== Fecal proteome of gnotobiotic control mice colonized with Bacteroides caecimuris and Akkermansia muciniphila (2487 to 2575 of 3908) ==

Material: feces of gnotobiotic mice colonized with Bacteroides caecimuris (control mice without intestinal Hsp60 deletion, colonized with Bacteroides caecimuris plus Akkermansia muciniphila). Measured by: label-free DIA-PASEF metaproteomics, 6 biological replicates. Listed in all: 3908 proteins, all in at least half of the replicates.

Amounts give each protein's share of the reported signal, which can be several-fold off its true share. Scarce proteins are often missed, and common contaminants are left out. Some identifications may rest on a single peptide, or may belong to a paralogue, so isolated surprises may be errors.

{"Gene": "Eef1g", "Accession": "Q9D8N0", "Protein name": "Elongation factor 1-gamma", "Organism": "Mus musculus", "Share (ppm)": 32, "Seen in": "5/6"}
{"Gene": "Lpcat3", "Accession": "Q91V01", "Protein name": "Lysophospholipid acyltransferase 5", "Organism": "Mus musculus", "Share (ppm)": 32, "Seen in": "4/6"}
{"Gene": "Pdcd6ip", "Accession": "Q9WU78", "Protein name": "Programmed cell death 6-interacting protein", "Organism": "Mus musculus", "Share (ppm)": 32, "Seen in": "6/6"}
{"Gene": "Cox7c", "Accession": "P17665", "Protein name": "Cytochrome c oxidase subunit 7C, mitochondrial", "Organism": "Mus musculus", "Share (ppm)": 32, "Seen in": "3/6"}
{"Gene": "A4V03_19215", "Accession": "A0A1C7H4D3", "Protein name": "ADP-heptose--LPS heptosyltransferase II", "Organism": "Bacteroides caecimuris", "Share (ppm)": 32, "Seen in": "4/6"}
{"Gene": "A4V03_04815", "Accession": "A0A1C7GXB0", "Protein name": "PIN domain-containing protein", "Organism": "Bacteroides caecimuris", "Share (ppm)": 32, "Seen in": "4/6"}
{"Gene": "infC", "Accession": "B2UMJ5", "Protein name": "Translation initiation factor IF-3", "Organism": "Akkermansia muciniphila", "Share (ppm)": 32, "Seen in": "5/6"}
{"Gene": "uppP", "Accession": "A0A1C7H3U5", "Protein name": "Undecaprenyl-diphosphatase", "Organism": "Bacteroides caecimuris", "Share (ppm)": 32, "Seen in": "6/6"}
{"Gene": "rsgA", "Accession": "A0A1C7H209", "Protein name": "Small ribosomal subunit biogenesis GTPase RsgA", "Organism": "Bacteroides caecimuris", "Share (ppm)": 32, "Seen in": "5/6"}
{"Gene": "Capn1", "Accession": "O35350", "Protein name": "Calpain-1 catalytic subunit", "Organism": "Mus musculus", "Share (ppm)": 32, "Seen in": "6/6"}
{"Gene": "A4V03_13825", "Accession": "A0A1C7H741", "Protein name": "NADPH-dependent oxidoreductase", "Organism": "Bacteroides caecimuris", "Share (ppm)": 32, "Seen in": "4/6"}
{"Gene": "Asah1", "Accession": "Q9WV54", "Protein name": "Acid ceramidase", "Organism": "Mus musculus", "Share (ppm)": 32, "Seen in": "5/6"}
{"Gene": "A4V03_06855", "Accession": "A0A1C7H0F4", "Protein name": "DUF4434 domain-containing protein", "Organism": "Bacteroides caecimuris", "Share (ppm)": 32, "Seen in": "6/6"}
{"Gene": "A4V03_04240", "Accession": "A0A1C7GYM9", "Protein name": "Uncharacterized protein", "Organism": "Bacteroides caecimuris", "Share (ppm)": 32, "Seen in": "4/6"}
{"Gene": "Amuc_1420", "Accession": "B2UKX0", "Protein name": "Glycoside hydrolase family 97 protein", "Organism": "Akkermansia muciniphila", "Share (ppm)": 32, "Seen in": "6/6"}
{"Gene": "Amuc_1599", "Accession": "B2ULN2", "Protein name": "Uncharacterized protein", "Organism": "Akkermansia muciniphila", "Share (ppm)": 32, "Seen in": "5/6"}
{"Gene": "Amuc_2119", "Accession": "B2UPQ0", "Protein name": "ATPase associated with various cellular activities AAA_3", "Organism": "Akkermansia muciniphila", "Share (ppm)": 32, "Seen in": "5/6"}
{"Gene": "sigA", "Accession": "B2UM02", "Protein name": "RNA polymerase sigma factor SigA", "Organism": "Akkermansia muciniphila", "Share (ppm)": 32, "Seen in": "6/6"}
{"Gene": "A4V03_11865", "Accession": "A0A1C7H2K1", "Protein name": "Pilus assembly protein HicB", "Organism": "Bacteroides caecimuris", "Share (ppm)": 32, "Seen in": "4/6"}
{"Gene": "Amuc_1771", "Accession": "B2UMN3", "Protein name": "Aminotransferase", "Organism": "Akkermansia muciniphila", "Share (ppm)": 32, "Seen in": "6/6"}
{"Gene": "A4V03_06260", "Accession": "A0A1C7GXW8", "Protein name": "Uncharacterized protein", "Organism": "Bacteroides caecimuris", "Share (ppm)": 32, "Seen in": "6/6"}
{"Gene": "A4V03_06610", "Accession": "A0A1C7H0C0", "Protein name": "Uncharacterized protein", "Organism": "Bacteroides caecimuris", "Share (ppm)": 32, "Seen in": "5/6"}
{"Gene": "Rab5c", "Accession": "P35278", "Protein name": "Ras-related protein Rab-5C", "Organism": "Mus musculus", "Share (ppm)": 32, "Seen in": "6/6"}
{"Gene": "P01674", "Accession": "P01674", "Protein name": "Ig kappa chain V-III region PC 2154", "Organism": "Mus musculus", "Share (ppm)": 32, "Seen in": "6/6"}
{"Gene": "A4V03_08290", "Accession": "A0A1C7GYX2", "Protein name": "CinA-like protein", "Organism": "Bacteroides caecimuris", "Share (ppm)": 32, "Seen in": "6/6"}
{"Gene": "P01804", "Accession": "P01804", "Protein name": "Ig heavy chain V-III region HPC76", "Organism": "Mus musculus", "Share (ppm)": 32, "Seen in": "6/6"}
{"Gene": "A4V03_03680", "Accession": "A0A1C7GZM3", "Protein name": "ATP-dependent DNA helicase RecG", "Organism": "Bacteroides caecimuris", "Share (ppm)": 32, "Seen in": "6/6"}
{"Gene": "Me2", "Accession": "Q99KE1", "Protein name": "NAD-dependent malic enzyme, mitochondrial", "Organism": "Mus musculus", "Share (ppm)": 32, "Seen in": "5/6"}
{"Gene": "Ppp1cb", "Accession": "P62141", "Protein name": "Serine/threonine-protein phosphatase PP1-beta catalytic subunit", "Organism": "Mus musculus", "Share (ppm)": 32, "Seen in": "5/6"}
{"Gene": "Stxbp2", "Accession": "Q64324", "Protein name": "Syntaxin-binding protein 2", "Organism": "Mus musculus", "Share (ppm)": 32, "Seen in": "4/6"}
{"Gene": "Amuc_1238", "Accession": "B2URH8", "Protein name": "MotA/TolQ/ExbB proton channel", "Organism": "Akkermansia muciniphila", "Share (ppm)": 31, "Seen in": "5/6"}
{"Gene": "A4V03_19225", "Accession": "A0A1C7H6E2", "Protein name": "Family 2 glycosyl transferase", "Organism": "Bacteroides caecimuris", "Share (ppm)": 31, "Seen in": "4/6"}
{"Gene": "Myl12b", "Accession": "Q3THE2", "Protein name": "Myosin regulatory light chain 12B", "Organism": "Mus musculus", "Share (ppm)": 31, "Seen in": "6/6"}
{"Gene": "A4V03_01175", "Accession": "A0A1C7GXQ3", "Protein name": "ABC transporter permease", "Organism": "Bacteroides caecimuris", "Share (ppm)": 31, "Seen in": "5/6"}
{"Gene": "Akr1e2", "Accession": "Q9DCT1", "Protein name": "1,5-anhydro-D-fructose reductase", "Organism": "Mus musculus", "Share (ppm)": 31, "Seen in": "6/6"}
{"Gene": "Rpl10", "Accession": "Q6ZWV3", "Protein name": "Large ribosomal subunit protein uL16", "Organism": "Mus musculus", "Share (ppm)": 31, "Seen in": "4/6"}
{"Gene": "A4V03_08650", "Accession": "A0A1C7GYD4", "Protein name": "Phosphoserine phosphatase", "Organism": "Bacteroides caecimuris", "Share (ppm)": 31, "Seen in": "4/6"}
{"Gene": "A4V03_08780", "Accession": "A0A1C7H0V4", "Protein name": "MFS transporter", "Organism": "Bacteroides caecimuris", "Share (ppm)": 31, "Seen in": "6/6"}
{"Gene": "Rpl10a", "Accession": "P53026", "Protein name": "Large ribosomal subunit protein uL1", "Organism": "Mus musculus", "Share (ppm)": 31, "Seen in": "5/6"}
{"Gene": "Amuc_0875", "Accession": "B2UQH3", "Protein name": "Glycoside hydrolase family 16", "Organism": "Akkermansia muciniphila", "Share (ppm)": 31, "Seen in": "4/6"}
{"Gene": "Amuc_1673", "Accession": "B2UM47", "Protein name": "Regulatory protein GntR HTH", "Organism": "Akkermansia muciniphila", "Share (ppm)": 31, "Seen in": "5/6"}
{"Gene": "Smim24", "Accession": "Q0VG18", "Protein name": "Small integral membrane protein 24", "Organism": "Mus musculus", "Share (ppm)": 31, "Seen in": "4/6"}
{"Gene": "Scin", "Accession": "Q60604", "Protein name": "Scinderin", "Organism": "Mus musculus", "Share (ppm)": 31, "Seen in": "5/6"}
{"Gene": "A4V03_06270", "Accession": "A0A1C7GZQ6", "Protein name": "5-methyltetrahydrofolate--homocysteine methyltransferase", "Organism": "Bacteroides caecimuris", "Share (ppm)": 31, "Seen in": "5/6"}
{"Gene": "Hexa", "Accession": "P29416", "Protein name": "Beta-hexosaminidase subunit alpha", "Organism": "Mus musculus", "Share (ppm)": 31, "Seen in": "6/6"}
{"Gene": "Amuc_1489", "Accession": "B2UL38", "Protein name": "Guanylate kinase", "Organism": "Akkermansia muciniphila", "Share (ppm)": 31, "Seen in": "5/6"}
{"Gene": "tsaD", "Accession": "A0A1C7GYX5", "Protein name": "tRNA N6-adenosine threonylcarbamoyltransferase", "Organism": "Bacteroides caecimuris", "Share (ppm)": 31, "Seen in": "4/6"}
{"Gene": "A4V03_14480", "Accession": "A0A1C7H473", "Protein name": "ATP-binding protein", "Organism": "Bacteroides caecimuris", "Share (ppm)": 31, "Seen in": "5/6"}
{"Gene": "A4V03_19765", "Accession": "A0A1C7H6C1", "Protein name": "ATPase", "Organism": "Bacteroides caecimuris", "Share (ppm)": 31, "Seen in": "6/6"}
{"Gene": "M6pr", "Accession": "P24668", "Protein name": "Cation-dependent mannose-6-phosphate receptor", "Organism": "Mus musculus", "Share (ppm)": 31, "Seen in": "4/6"}
{"Gene": "Imp4", "Accession": "Q8VHZ7", "Protein name": "U3 small nucleolar ribonucleoprotein protein IMP4", "Organism": "Mus musculus", "Share (ppm)": 31, "Seen in": "5/6"}
{"Gene": "Amuc_0709", "Accession": "B2UQ11", "Protein name": "Probable transcriptional regulatory protein Amuc_0709", "Organism": "Akkermansia muciniphila", "Share (ppm)": 31, "Seen in": "5/6"}
{"Gene": "A4V03_01005", "Accession": "A0A1C7GX08", "Protein name": "Bacterial surface antigen (D15) domain-containing protein", "Organism": "Bacteroides caecimuris", "Share (ppm)": 31, "Seen in": "5/6"}
{"Gene": "Brca2", "Accession": "P97929", "Protein name": "Breast cancer type 2 susceptibility protein homolog", "Organism": "Mus musculus", "Share (ppm)": 31, "Seen in": "3/6"}
{"Gene": "Amuc_1504", "Accession": "B2UL52", "Protein name": "AMP nucleosidase", "Organism": "Akkermansia muciniphila", "Share (ppm)": 31, "Seen in": "6/6"}
{"Gene": "Amuc_0887", "Accession": "B2UQI5", "Protein name": "2-oxoisovalerate dehydrogenase subunit alpha", "Organism": "Akkermansia muciniphila", "Share (ppm)": 31, "Seen in": "5/6"}
{"Gene": "A4V03_13210", "Accession": "A0A1C7H1I6", "Protein name": "Putative carbohydrate metabolism domain-containing protein", "Organism": "Bacteroides caecimuris", "Share (ppm)": 31, "Seen in": "6/6"}
{"Gene": "A4V03_00545", "Accession": "A0A1C7H6J1", "Protein name": "Glycerophosphodiester phosphodiesterase", "Organism": "Bacteroides caecimuris", "Share (ppm)": 31, "Seen in": "5/6"}
{"Gene": "pth", "Accession": "A0A1C7H6Q4", "Protein name": "Peptidyl-tRNA hydrolase", "Organism": "Bacteroides caecimuris", "Share (ppm)": 30, "Seen in": "3/6"}
{"Gene": "Duoxa2", "Accession": "Q9D311", "Protein name": "Dual oxidase maturation factor 2", "Organism": "Mus musculus", "Share (ppm)": 30, "Seen in": "6/6"}
{"Gene": "Ap1b1/Ap2b1", "Accession": "O35643", "Protein name": "AP-1 complex subunit beta-1", "Organism": "Mus musculus", "Share (ppm)": 30, "Seen in": "5/6"}
{"Gene": "A4V03_19075", "Accession": "A0A1C7H4B2", "Protein name": "SusC/RagA family TonB-linked outer membrane protein", "Organism": "Bacteroides caecimuris", "Share (ppm)": 30, "Seen in": "6/6"}
{"Gene": "Aga", "Accession": "Q64191", "Protein name": "N(4)-(beta-N-acetylglucosaminyl)-L-asparaginase", "Organism": "Mus musculus", "Share (ppm)": 30, "Seen in": "5/6"}
{"Gene": "Dnase2", "Accession": "P56542", "Protein name": "Deoxyribonuclease-2-alpha", "Organism": "Mus musculus", "Share (ppm)": 30, "Seen in": "6/6"}
{"Gene": "rsmI", "Accession": "A0A1C7H244", "Protein name": "Ribosomal RNA small subunit methyltransferase I", "Organism": "Bacteroides caecimuris", "Share (ppm)": 30, "Seen in": "5/6"}
{"Gene": "Ndufs2", "Accession": "Q91WD5", "Protein name": "NADH dehydrogenase [ubiquinone] iron-sulfur protein 2, mitochondrial", "Organism": "Mus musculus", "Share (ppm)": 30, "Seen in": "6/6"}
{"Gene": "A4V03_18825", "Accession": "A0A1C7H5H0", "Protein name": "AAA family ATPase", "Organism": "Bacteroides caecimuris", "Share (ppm)": 30, "Seen in": "4/6"}
{"Gene": "coaD", "Accession": "A0A1C7H384", "Protein name": "Phosphopantetheine adenylyltransferase", "Organism": "Bacteroides caecimuris", "Share (ppm)": 30, "Seen in": "5/6"}
{"Gene": "secG", "Accession": "A0A1C7GWH2", "Protein name": "Protein-export membrane protein SecG", "Organism": "Bacteroides caecimuris", "Share (ppm)": 30, "Seen in": "4/6"}
{"Gene": "mraZ", "Accession": "A0A1C7H4Q8", "Protein name": "Transcriptional regulator MraZ", "Organism": "Bacteroides caecimuris", "Share (ppm)": 30, "Seen in": "4/6"}
{"Gene": "Serpinb8", "Accession": "O08800", "Protein name": "Serpin B8", "Organism": "Mus musculus", "Share (ppm)": 30, "Seen in": "3/6"}
{"Gene": "A4V03_01080", "Accession": "A0A1C7GX49", "Protein name": "Penicillin-binding protein 2", "Organism": "Bacteroides caecimuris", "Share (ppm)": 30, "Seen in": "4/6"}
{"Gene": "A4V03_14835", "Accession": "A0A1C7H459", "Protein name": "Dihydroorotate dehydrogenase", "Organism": "Bacteroides caecimuris", "Share (ppm)": 30, "Seen in": "5/6"}
{"Gene": "P01787", "Accession": "P01787", "Protein name": "Ig heavy chain V regions TEPC 15/S107/HPCM1/HPCM2/HPCM3", "Organism": "Mus musculus", "Share (ppm)": 30, "Seen in": "4/6"}
{"Gene": "Psmd3", "Accession": "P14685", "Protein name": "26S proteasome non-ATPase regulatory subunit 3", "Organism": "Mus musculus", "Share (ppm)": 30, "Seen in": "3/6"}
{"Gene": "Amuc_1428", "Accession": "B2UKX7", "Protein name": "Phosphate acetyltransferase", "Organism": "Akkermansia muciniphila", "Share (ppm)": 30, "Seen in": "6/6"}
{"Gene": "Inppl1", "Accession": "Q6P549", "Protein name": "Phosphatidylinositol 3,4,5-trisphosphate 5-phosphatase 2", "Organism": "Mus musculus", "Share (ppm)": 30, "Seen in": "5/6"}
{"Gene": "Amuc_1730", "Accession": "B2UMJ2", "Protein name": "Delta-aminolevulinic acid dehydratase", "Organism": "Akkermansia muciniphila", "Share (ppm)": 30, "Seen in": "5/6"}
{"Gene": "Amuc_0729", "Accession": "B2UQ31", "Protein name": "Aminoglycoside phosphotransferase", "Organism": "Akkermansia muciniphila", "Share (ppm)": 30, "Seen in": "5/6"}
{"Gene": "Amuc_0904", "Accession": "B2UQK1", "Protein name": "Aconitate hydratase", "Organism": "Akkermansia muciniphila", "Share (ppm)": 30, "Seen in": "6/6"}
{"Gene": "Amuc_1622", "Accession": "B2ULZ8", "Protein name": "Lipoprotein", "Organism": "Akkermansia muciniphila", "Share (ppm)": 30, "Seen in": "4/6"}
{"Gene": "A4V03_17980", "Accession": "A0A1C7H5S8", "Protein name": "AAA family ATPase", "Organism": "Bacteroides caecimuris", "Share (ppm)": 30, "Seen in": "4/6"}
{"Gene": "A4V03_03025", "Accession": "A0A1C7GWP7", "Protein name": "RagB/SusD family nutrient uptake outer membrane protein", "Organism": "Bacteroides caecimuris", "Share (ppm)": 30, "Seen in": "5/6"}
{"Gene": "Aldh1l1", "Accession": "Q8R0Y6", "Protein name": "Cytosolic 10-formyltetrahydrofolate dehydrogenase", "Organism": "Mus musculus", "Share (ppm)": 30, "Seen in": "6/6"}
{"Gene": "Amuc_1829", "Accession": "B2UN36", "Protein name": "Class II aldolase/adducin family protein", "Organism": "Akkermansia muciniphila", "Share (ppm)": 30, "Seen in": "6/6"}
{"Gene": "A4V03_20105", "Accession": "A0A1C7H755", "Protein name": "Transcriptional regulator", "Organism": "Bacteroides caecimuris", "Share (ppm)": 30, "Seen in": "4/6"}
{"Gene": "fcl", "Accession": "B2URI8", "Protein name": "GDP-L-fucose synthase", "Organism": "Akkermansia muciniphila", "Share (ppm)": 30, "Seen in": "5/6"}
{"Gene": "Cmtm3", "Accession": "Q99LJ5", "Protein name": "CKLF-like MARVEL transmembrane domain-containing protein 3", "Organism": "Mus musculus", "Share (ppm)": 30, "Seen in": "5/6"}
{"Gene": "Amuc_1714", "Accession": "B2UMH6", "Protein name": "Histidinol dehydrogenase", "Organism": "Akkermansia muciniphila", "Share (ppm)": 30, "Seen in": "6/6"}